**Homo sapiens SMYD4 – Protein-lysine N-methyltransferase SMYD4 [Q8IYR2]**

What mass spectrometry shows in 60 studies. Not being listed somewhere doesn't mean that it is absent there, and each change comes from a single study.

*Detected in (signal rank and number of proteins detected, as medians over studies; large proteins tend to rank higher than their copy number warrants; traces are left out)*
  Huh7 cells: no. 3500 of 10000 (2 studies, 3100 to 3900)
  stem cell-derived islets: no. 2600 of 4700 (1 study)
  OVCAR-8 cells: no. 3400 of 6600 (1 study)
  RC-K8 cells: no. 3900 of 7800 (1 study)
  SK-MEL-28 cells: no. 4600 of 11000 (1 study)
  renal proximal tubular epithelial cells: no. 3600 of 6400 (1 study)
  MIA PaCa-2 cells: no. 4300 of 8600 (1 study)
  Hs 578T cells: no. 3500 of 5500 (1 study)
  renal proximal tubular epithelial cells (Homo sapiens with BK polyomavirus): no. 3800 of 6400 (1 study)
  JJN-3 cells: no. 4400 of 8400 (1 study)
  HUVEC-CS cells: no. 3800 of 5900 (1 study)
  D283 Med cells: no. 4900 of 9600 (1 study)
  embryoid bodies: no. 4200 of 7200 (1 study)
  HEK293T cells: no. 4600 of 8300 (2 studies, 4000 to 5100)
  Jurkat cells: no. 4400 of 7600 (2 studies, 3700 to 5100)
  A549-ACE2 cells (Homo sapiens with Severe acute respiratory syndrome coronavirus 2): no. 4100 of 6300 (1 study)
  LM2 cells: no. 4500 of 7400 (1 study)
  trophectoderm-like cells: no. 5000 of 8600 (1 study)
  MCF-7 cells: no. 4400 of 6600 (2 studies, 3400 to 5300)
  giant cell tumor of bone cells: no. 4600 of 7000 (1 study)
  MAST109 cells: no. 5100 of 8700 (1 study)
  KCNR cells: no. 5100 of 8700 (1 study)
  HEK293 cells: no. 5100 of 8700 (3 studies, 4800 to 5400)
  A549-ACE2 cells: no. 4400 of 6300 (1 study)
  OCI-Ly1 cells: no. 4900 of 7900 (1 study)
  NCI-H2030 cells: no. 4900 of 7900 (1 study)
  A549 cells: no. 5100 of 8100 (5 studies, 4900 to 6600)
  induced pluripotent stem cells: no. 5100 of 8000 (3 studies, 4500 to 5200)
  LS180 cells: no. 5900 of 11000 (1 study)
  NCI-H1975 cells: no. 5200 of 7900 (1 study)
  RKO cells: no. 5000 of 7300 (1 study)
  LPS141 cells: no. 5300 of 8200 (1 study)
  MDA-MB-468 cells: no. 6100 of 11000 (1 study)
  A2780 cells: no. 5100 of 7300 (1 study)
  MDA-MB-231 cells: no. 5500 of 8600 (2 studies, 4900 to 6200)
  1321N1 cells: no. 6200 of 11000 (1 study)
  Mast97 cells: no. 5600 of 8700 (1 study)
  HCT116 cells: no. 5500 of 8400 (4 studies, 2600 to 6200)
  NALM-6 cells: no. 5600 of 8100 (1 study)
  HMC3 cells: no. 5700 of 8200 (1 study)
  HepG2 cells: no. 6100 of 8900 (2 studies, 5600 to 6500)
  SH-SY5Y cells: no. 6200 of 9200 (2 studies, 6000 to 6400)
  A375 cells: no. 6200 of 9000 (1 study)
  lymphoma cell lines: no. 6300 of 9100 (1 study)
  iPSC-derived cardiomyocytes: no. 7200 of 11000 (1 study)

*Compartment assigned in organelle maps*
  cytosol, including cytoskeleton: NCI-H322 cells
  cytosol: HEK293 cells

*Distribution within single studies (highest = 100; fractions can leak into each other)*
  HCC1937 cells 100, MCF7 cells 69, LCC2 cells 68, HCC1954 cells 66, down to SK-BR-3 cells 30

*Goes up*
  primary B cells isolated from human peripheral blood and cultured; EBV infection (4 days) vs uninfected: 2× (n=3)
  primary B cells isolated from human peripheral blood and cultured; EBV infection (7 days) vs uninfected: 2× (n=3)
  primary B cells isolated from human peripheral blood and cultured; EBV infection (14 days) vs uninfected: 1.9× (n=3)
  primary B cells isolated from human peripheral blood and cultured; EBV infection (28 days) vs uninfected: 1.9× (n=3)

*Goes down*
  human DLD-1 colorectal cancer cells; WEHI-092 (10 µM, 6 h) vs DMSO: 1.5× (n=5)
  human DLD-1 colorectal adenocarcinoma cells; WEHI-092 (6 h) vs DMSO: 1.5× (n=5)
  human HEK293 Flp-In T-REx cells with tetracycline-induced KRAS-APEX2 fusion; KRAS G12D vs wild-type KRAS expression: 1.6× (n=3)
  human HEK293 wild-type cells; hypoxia (1% O2, 1 week) vs normoxia (21% O2): 1.7× (n=3)
  human hiPSC-derived Ngn2-induced neurons vs human hiPSCs; Ngn2-induced neurons (18 days) vs hiPSCs: 3.2× (n=2)
  H9 human embryonic stem cells differentiating into induced neurons by NGN2 induction; day 12 vs day 0 of neuronal differentiation: 1.4× (n=2)
  human induced pluripotent stem cells differentiated into keratinocytes in culture; day 17 of differentiation vs day 0: 1.7× (n=5)
  human KOLF2.1J iPSCs differentiated into neurons in culture; day 7 of neuronal differentiation vs undifferentiated iPSCs: 1.8× (n=5)
  human KOLF2.1J iPSCs differentiated into neurons in culture; day 21 of neuronal differentiation vs undifferentiated iPSCs: 1.6× (n=5)
  human Ff-I01 iPSCs differentiated into hepatocyte-like cells in 2D culture; day 7 of differentiation vs day 0 iPSCs: 2× (n=3)
  human Ff-I01 iPSCs differentiated into hepatocyte-like cells in 2D culture; day 9 of differentiation vs day 0 iPSCs: 1.9× (n=3)
  human Ff-I01 iPSCs differentiated into hepatocyte-like cells in 2D culture; day 11 of differentiation vs day 0 iPSCs: 2.6× (n=3)
  human Ff-I01 iPSCs differentiated into hepatocyte-like cells in 2D culture; day 13 of differentiation vs day 0 iPSCs: 3× (n=3)
  human Ff-I01 iPSCs differentiated into hepatocyte-like cells in 2D culture; day 17 of differentiation vs day 0 iPSCs: 5.5× (n=2)
  human PaTu-8902 pancreatic cancer cells; 500 nM brequinar (7 days) vs DMSO: 1.3× (n=3)
  human PC3 cells; compound T (48 h) vs DMSO: 1.6× (n=3)
  human SH-SY5Y neuroblastoma cells; differentiation for 10 days vs undifferentiated, wild type: 1.6× (n=3)
  human SW1222 colorectal cancer cells; hypoxia vs normoxia, both at pH 6.4: 2.3× (n=3)
  human SW1222 colorectal cancer cells; acidic pH 6.4 vs pH 7.4, both in hypoxia: 2.2× (n=3)

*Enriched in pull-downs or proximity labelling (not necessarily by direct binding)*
  APEX2 proximity-labelling streptavidin pull-downs from human HEK293 Flp-In T-REx cells; APEX2-ULK1 vs APEX2 alone, both with FIP200 siRNA: 2.6× (n=3)
  anti-FLAG pull-downs from human HEK293T cells; FLAG-USP19 pull-down vs FLAG-MXRA8 pull-down: 3× (n=4)

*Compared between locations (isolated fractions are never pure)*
  Homo sapiens CD4+ T cells; membrane/organelle fraction vs cytosol, resting cells: 2× lower (n=3)